== Rattus norvegicus Ctu2, Cytoplasmic tRNA 2-thiolation protein 2 [Q3B7U4] ==

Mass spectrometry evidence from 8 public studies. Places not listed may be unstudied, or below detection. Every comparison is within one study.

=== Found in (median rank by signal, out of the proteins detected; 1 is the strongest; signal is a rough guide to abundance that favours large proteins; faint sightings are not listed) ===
spinal cord  rank 2700 of 6000 (2 studies, 2100 to 3200)
spermatids  rank 2400 of 4200 (1 study)
Sertoli cells  rank 2500 of 4400 (1 study)
spermatocytes  rank 2700 of 4300 (1 study)
PC12 cells  rank 2700 of 3900 (1 study)
heart primordium  rank 4000 of 7200 (1 study)
cultured neuronal cells  rank 3800 of 6300 (1 study)
frontal cortex  rank 4600 of 6700 (1 study)
primitive heart tube  rank 4800 of 7100 (1 study)
INS-1E cells  rank 5700 of 10000 (1 study)

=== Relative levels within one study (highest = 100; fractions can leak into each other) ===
fractions of INS-1E cells: cytoplasm 100, whole 36, nucleus 17

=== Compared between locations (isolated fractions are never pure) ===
cytoplasm vs total lysate — Rattus norvegicus INS-1E cells — 2.2x higher (n=3)